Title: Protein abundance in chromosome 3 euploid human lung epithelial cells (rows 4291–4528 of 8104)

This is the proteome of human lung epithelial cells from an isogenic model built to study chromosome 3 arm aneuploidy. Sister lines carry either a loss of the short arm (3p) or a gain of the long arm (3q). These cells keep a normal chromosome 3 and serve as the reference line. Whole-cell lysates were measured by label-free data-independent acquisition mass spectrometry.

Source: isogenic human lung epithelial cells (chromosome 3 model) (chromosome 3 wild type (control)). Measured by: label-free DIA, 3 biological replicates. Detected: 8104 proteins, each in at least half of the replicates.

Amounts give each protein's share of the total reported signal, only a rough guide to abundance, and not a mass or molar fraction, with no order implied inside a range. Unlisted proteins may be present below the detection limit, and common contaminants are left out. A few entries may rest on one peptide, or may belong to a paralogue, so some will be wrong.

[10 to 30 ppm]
symbol,accession,protein
AASS,Q9UDR5,"Alpha-aminoadipic semialdehyde synthase, mitochondrial"
ABHD16A,O95870,Phosphatidylserine lipase ABHD16A
ACSF3,Q4G176,"Malonate--CoA ligase ACSF3, mitochondrial"
ADAP1,O75689,Arf-GAP with dual PH domain-containing protein 1
AGTRAP,Q6RW13,Type-1 angiotensin II receptor-associated protein
AKT1,P31749,RAC-alpha serine/threonine-protein kinase
AKT2,P31751,RAC-beta serine/threonine-protein kinase
ALG11,Q2TAA5,"GDP-Man:Man(3)GlcNAc(2)-PP-Dol alpha-1,2-mannosyltransferase"
AP1S3,Q96PC3,AP-1 complex subunit sigma-3
APIP,Q96GX9,Methylthioribulose-1-phosphate dehydratase
APOOL,Q6UXV4,MICOS complex subunit MIC27
APP,P05067,Amyloid-beta precursor protein
ARHGAP10,A1A4S6,Rho GTPase-activating protein 10
ARK2N,Q96B23,Protein ARK2N
ARMC6,Q6NXE6,Armadillo repeat-containing protein 6
ARMC8,Q8IUR7,Armadillo repeat-containing protein 8
ATAD2,Q6PL18,ATPase family AAA domain-containing protein 2
ATE1,O95260,Arginyl-tRNA--protein transferase 1
ATF7,P17544,Cyclic AMP-dependent transcription factor ATF-7
ATP6V0C,P27449,V-type proton ATPase 16 kDa proteolipid subunit c
ATPAF2,Q8N5M1,ATP synthase mitochondrial F1 complex assembly factor 2
BAZ1A,Q9NRL2,Bromodomain adjacent to zinc finger domain protein 1A
BBC3,Q9BXH1,"Bcl-2-binding component 3, isoforms 1/2"
BCKDHB,P21953,"2-oxoisovalerate dehydrogenase subunit beta, mitochondrial"
BLOC1S2,Q6QNY1,Biogenesis of lysosome-related organelles complex 1 subunit 2
C15orf40,Q8WUR7,UPF0235 protein C15orf40
C1D,Q13901,Nuclear nucleic acid-binding protein C1D
CAMSAP1,Q5T5Y3,Calmodulin-regulated spectrin-associated protein 1
CAMSAP2,Q08AD1,Calmodulin-regulated spectrin-associated protein 2
CBL,P22681,E3 ubiquitin-protein ligase CBL
CCDC25,Q86WR0,Coiled-coil domain-containing protein 25
CCDC59,Q9P031,Thyroid transcription factor 1-associated protein 26
CCDC97,Q96F63,Coiled-coil domain-containing protein 97
CDC42EP4,Q9H3Q1,Cdc42 effector protein 4
CDC42SE2,Q9NRR3,CDC42 small effector protein 2
CDK5RAP1,Q96SZ6,Mitochondrial tRNA methylthiotransferase CDK5RAP1
CEP43,O95684,Centrosomal protein 43
CEP76,Q8TAP6,Centrosomal protein of 76 kDa
CHST14,Q8NCH0,Carbohydrate sulfotransferase 14
CHTF18,Q8WVB6,Chromosome transmission fidelity protein 18 homolog
CHURC1,Q8WUH1,Protein Churchill
CIP2A,Q8TCG1,Protein CIP2A
COG2,Q14746,Conserved oligomeric Golgi complex subunit 2
COL4A1,P02462,Collagen alpha-1(IV) chain
COMMD6,Q7Z4G1,COMM domain-containing protein 6
COMMD7,Q86VX2,COMM domain-containing protein 7
CRAT,P43155,Carnitine O-acetyltransferase
CYGB,Q8WWM9,Cytoglobin
CYP20A1,Q6UW02,Cytochrome P450 20A1
DAGLB,Q8NCG7,Diacylglycerol lipase-beta
DDX28,Q9NUL7,Probable ATP-dependent RNA helicase DDX28
DENND4C,Q5VZ89,DENN domain-containing protein 4C
DHRS11,Q6UWP2,Dehydrogenase/reductase SDR family member 11
DIDO1,Q9BTC0,Death-inducer obliterator 1
DNAJB12,Q9NXW2,DnaJ homolog subfamily B member 12
DNAJB2,P25686,DnaJ homolog subfamily B member 2
DOCK6,Q96HP0,Dedicator of cytokinesis protein 6
DPY19L1,Q2PZI1,Protein C-mannosyl-transferase DPY19L1
DTNB,O60941,Dystrobrevin beta
EFR3A,Q14156,Protein EFR3 homolog A
ELF1,P32519,ETS-related transcription factor Elf-1
ELMOD2,Q8IZ81,ELMO domain-containing protein 2
ELOVL1,Q9BW60,Very long chain fatty acid elongase 1
ERCC3,P19447,General transcription and DNA repair factor IIH helicase/translocase subunit XPB
ERCC6,Q03468,DNA excision repair protein ERCC-6
ETFDH,Q16134,"Electron transfer flavoprotein-ubiquinone oxidoreductase, mitochondrial"
ETNK1,Q9HBU6,Ethanolamine kinase 1
FAT2,Q9NYQ8,Protocadherin Fat 2
FBXO6,Q9NRD1,F-box only protein 6
FHL3,Q13643,Four and a half LIM domains protein 3
FKBP11,Q9NYL4,Peptidyl-prolyl cis-trans isomerase FKBP11
FKBP14,Q9NWM8,Peptidyl-prolyl cis-trans isomerase FKBP14
FOXC2,Q99958,Forkhead box protein C2
GALNT12,Q8IXK2,Polypeptide N-acetylgalactosaminyltransferase 12
GFER,P55789,FAD-linked sulfhydryl oxidase ALR
GGPS1,O95749,Geranylgeranyl pyrophosphate synthase
GHITM,Q9H3K2,Growth hormone-inducible transmembrane protein
GPATCH11,Q8N954,G patch domain-containing protein 11
GRK2,P25098,Beta-adrenergic receptor kinase 1
GTSE1,Q9NYZ3,G2 and S phase-expressed protein 1
HAUS4,Q9H6D7,HAUS augmin-like complex subunit 4
HOOK3,Q86VS8,Protein Hook homolog 3
IFI27L2,Q9H2X8,Interferon alpha-inducible protein 27-like protein 2
IFI30,P13284,Gamma-interferon-inducible lysosomal thiol reductase
IFIT1,P09914,Antiviral innate immune response effector IFIT1
IFIT3,O14879,Interferon-induced protein with tetratricopeptide repeats 3
IFITM3,Q01628,Interferon-induced transmembrane protein 3
IGF2BP1,Q9NZI8,Insulin-like growth factor 2 mRNA-binding protein 1
IGFBP2,P18065,Insulin-like growth factor-binding protein 2
INPP4B,O15327,Inositol polyphosphate 4-phosphatase type II
INTS2,Q9H0H0,Integrator complex subunit 2
INTS7,Q9NVH2,Integrator complex subunit 7
ISCA2,Q86U28,"Iron-sulfur cluster assembly 2 homolog, mitochondrial"
ITFG2,Q969R8,KICSTOR complex protein ITFG2
KIF22,Q14807,Kinesin-like protein KIF22
KNOP1,Q1ED39,Lysine-rich nucleolar protein 1
LAGE3,Q14657,EKC/KEOPS complex subunit LAGE3
LDAH,Q9H6V9,Lipid droplet-associated hydrolase
LIN52,Q52LA3,Protein lin-52 homolog
MAGED2,Q9UNF1,Melanoma-associated antigen D2
MALSU1,Q96EH3,Mitochondrial assembly of ribosomal large subunit protein 1
MAP2,P11137,Microtubule-associated protein 2
MAPKAPK3,Q16644,MAP kinase-activated protein kinase 3
MED10,Q9BTT4,Mediator of RNA polymerase II transcription subunit 10
MED25,Q71SY5,Mediator of RNA polymerase II transcription subunit 25
MINPP1,Q9UNW1,Multiple inositol polyphosphate phosphatase 1
MKRN2,Q9H000,E3 ubiquitin-protein ligase makorin-2
MPHOSPH6,Q99547,M-phase phosphoprotein 6
MPV17L2,Q567V2,Mpv17-like protein 2
MRPL32,Q9BYC8,Large ribosomal subunit protein bL32m
MRPL42,Q9Y6G3,Large ribosomal subunit protein mL42
MRPL52,Q86TS9,Large ribosomal subunit protein mL52
MTERF3,Q96E29,"Transcription termination factor 3, mitochondrial"
MTO1,Q9Y2Z2,"5-taurinomethyluridine-[tRNA] synthase subunit MTO1, mitochondrial"
NAA30,Q147X3,N-alpha-acetyltransferase 30
NAB2,Q15742,NGFI-A-binding protein 2
NABP2,Q9BQ15,SOSS complex subunit B1
NCKIPSD,Q9NZQ3,NCK-interacting protein with SH3 domain
NDUFA7,O95182,NADH dehydrogenase [ubiquinone] 1 alpha subcomplex subunit 7
NDUFAF1,Q9Y375,"Complex I intermediate-associated protein 30, mitochondrial"
NDUFAF5,Q5TEU4,"Arginine-hydroxylase NDUFAF5, mitochondrial"
NECAP1,Q8NC96,Adaptin ear-binding coat-associated protein 1
NOA1,Q8NC60,Nitric oxide-associated protein 1
NOTCH1,P46531,Neurogenic locus notch homolog protein 1
NR2F2,P24468,COUP transcription factor 2
NR3C1,P04150,Glucocorticoid receptor
NSMCE2,Q96MF7,E3 SUMO-protein ligase NSE2
NSMCE3,Q96MG7,Non-structural maintenance of chromosomes element 3 homolog
NT5C3A,Q9H0P0,Cytosolic 5'-nucleotidase 3A
OCLN,Q16625,Occludin
OSBPL6,Q9BZF3,Oxysterol-binding protein-related protein 6
OTULIN,Q96BN8,Ubiquitin thioesterase otulin
PAM16,Q9Y3D7,Mitochondrial import inner membrane translocase subunit TIM16
PANK4,Q9NVE7,4'-phosphopantetheine phosphatase
PARP12,Q9H0J9,Protein mono-ADP-ribosyltransferase PARP12
PCCA,P05165,"Propionyl-CoA carboxylase alpha chain, mitochondrial"
PCLAF,Q15004,PCNA-associated factor
PDCD2,Q16342,Programmed cell death protein 2
PEX1,O43933,Peroxisomal ATPase PEX1
PEX16,Q9Y5Y5,Peroxisomal membrane protein PEX16
PEX5,P50542,Peroxisomal targeting signal 1 receptor
PHF8,Q9UPP1,Histone lysine demethylase PHF8
PIP4K2A,P48426,Phosphatidylinositol 5-phosphate 4-kinase type-2 alpha
PLEKHF2,Q9H8W4,Pleckstrin homology domain-containing family F member 2
POLR3C,Q9BUI4,DNA-directed RNA polymerase III subunit RPC3
POP7,O75817,Ribonuclease P protein subunit p20
PPEF2,O14830,Serine/threonine-protein phosphatase with EF-hands 2
PPOX,P50336,Protoporphyrinogen oxidase
PPP1R11,O60927,E3 ubiquitin-protein ligase PPP1R11
PPP1R14C,Q8TAE6,Protein phosphatase 1 regulatory subunit 14C
PPP2R5A,Q15172,Serine/threonine-protein phosphatase 2A 56 kDa regulatory subunit alpha isoform
PPTC7,Q8NI37,Protein phosphatase PTC7 homolog
PSMG3,Q9BT73,Proteasome assembly chaperone 3
PTGS1,P23219,Prostaglandin G/H synthase 1
PTPN6,P29350,Tyrosine-protein phosphatase non-receptor type 6
PTPRA,P18433,Receptor-type tyrosine-protein phosphatase alpha
PTRH1,Q86Y79,Peptidyl-tRNA hydrolase
QSOX2,Q6ZRP7,Sulfhydryl oxidase 2
RAB11FIP1,Q6WKZ4,Rab11 family-interacting protein 1
RAB4A,P20338,Ras-related protein Rab-4A
RABEP2,Q9H5N1,Rab GTPase-binding effector protein 2
RAD9A,Q99638,Cell cycle checkpoint control protein RAD9A
RAET1G,Q6H3X3,UL-16 binding protein 5
RCE1,Q9Y256,CAAX prenyl protease 2
RCOR1,Q9UKL0,REST corepressor 1
REL,Q04864,Proto-oncogene c-Rel
RHBDD3,Q9Y3P4,Rhomboid domain-containing protein 3
RICTOR,Q6R327,Rapamycin-insensitive companion of mTOR
RIGI,O95786,Antiviral innate immune response receptor RIG-I
RNF2,Q99496,E3 ubiquitin-protein ligase RING2
RNF25,Q96BH1,E3 ubiquitin-protein ligase RNF25
RPIA,P49247,Ribose-5-phosphate isomerase
RPS6KA5,O75582,Ribosomal protein S6 kinase alpha-5
RPUSD2,Q8IZ73,Pseudouridylate synthase RPUSD2
RSF1,Q96T23,Remodeling and spacing factor 1
SCPEP1,Q9HB40,Retinoid-inducible serine carboxypeptidase
SDC4,P31431,Syndecan-4
SDF4,Q9BRK5,45 kDa calcium-binding protein
SELENOO,Q9BVL4,"Protein adenylyltransferase SelO, mitochondrial"
SFXN2,Q96NB2,Sideroflexin-2
SGTB,Q96EQ0,Small glutamine-rich tetratricopeptide repeat-containing protein beta
SHCBP1,Q8NEM2,SHC SH2 domain-binding protein 1
SLC15A4,Q8N697,Solute carrier family 15 member 4
SLC44A1,Q8WWI5,Choline transporter-like protein 1
SMAD1,Q15797,Mothers against decapentaplegic homolog 1
SMG9,Q9H0W8,Nonsense-mediated mRNA decay factor SMG9
SMOC1,Q9H4F8,SPARC-related modular calcium-binding protein 1
SNX17,Q15036,Sorting nexin-17
SNX8,Q9Y5X2,Sorting nexin-8
SOAT1,P35610,Sterol O-acyltransferase 1
SPECC1,Q5M775,Cytospin-B
SPECC1L,Q69YQ0,Cytospin-A
SPINT2,O43291,Kunitz-type protease inhibitor 2
SRCAP,Q6ZRS2,Helicase SRCAP
STING1,Q86WV6,Stimulator of interferon genes protein
STX17,P56962,Syntaxin-17
STX8,Q9UNK0,Syntaxin-8
TBC1D10A,Q9BXI6,TBC1 domain family member 10A
TCAF1,Q9Y4C2,TRPM8 channel-associated factor 1
TEAD1,P28347,Transcriptional enhancer factor TEF-1
TFB1M,Q8WVM0,"Dimethyladenosine transferase 1, mitochondrial"
THEM4,Q5T1C6,Acyl-coenzyme A thioesterase THEM4
TM7SF2,O76062,Delta(14)-sterol reductase TM7SF2
TMA16,Q96EY4,Translation machinery-associated protein 16
TMEM160,Q9NX00,Transmembrane protein 160
TMEM258,P61165,Dolichyl-diphosphooligosaccharide--protein glycosyltransferase subunit TMEM258
TNK1,Q13470,Non-receptor tyrosine-protein kinase TNK1
TOM1L2,Q6ZVM7,TOM1-like protein 2
TPM2,P07951,Tropomyosin beta chain
TRABD,Q9H4I3,TraB domain-containing protein
TRAPPC11,Q7Z392,Trafficking protein particle complex subunit 11
TRIM33,Q9UPN9,E3 ubiquitin-protein ligase TRIM33
TRMT2A,Q8IZ69,tRNA (uracil-5-)-methyltransferase homolog A
TSC22D1,Q15714,TSC22 domain family protein 1
TSEN15,Q8WW01,tRNA-splicing endonuclease subunit Sen15
TSR3,Q9UJK0,18S rRNA aminocarboxypropyltransferase
TVP23B,Q9NYZ1,Golgi apparatus membrane protein TVP23 homolog B
TWSG1,Q9GZX9,Twisted gastrulation protein homolog 1
UBAC2,Q8NBM4,Ubiquitin-associated domain-containing protein 2
UBP1,Q9NZI7,Upstream-binding protein 1
URGCP,Q8TCY9,Up-regulator of cell proliferation
URI1,O94763,Unconventional prefoldin RPB5 interactor 1
USP11,P51784,Ubiquitin carboxyl-terminal hydrolase 11
USP47,Q96K76,Ubiquitin carboxyl-terminal hydrolase 47
UTP11,Q9Y3A2,Probable U3 small nucleolar RNA-associated protein 11
VPS33A,Q96AX1,Vacuolar protein sorting-associated protein 33A
VPS37B,Q9H9H4,Vacuolar protein sorting-associated protein 37B
VPS50,Q96JG6,Syndetin
VTI1B,Q9UEU0,Vesicle transport through interaction with t-SNAREs homolog 1B
WDR13,Q9H1Z4,WD repeat-containing protein 13
XPC,Q01831,DNA repair protein complementing XP-C cells
XRN1,Q8IZH2,5'-3' exoribonuclease 1
YIPF3,Q9GZM5,Protein YIPF3
YIPF6,Q96EC8,Protein YIPF6
ZDHHC5,Q9C0B5,Palmitoyltransferase ZDHHC5
ZNF593,O00488,Zinc finger protein 593
ZNF706,Q9Y5V0,Zinc finger protein 706
ZNG1A,Q9BRT8,Zinc-regulated GTPase metalloprotein activator 1A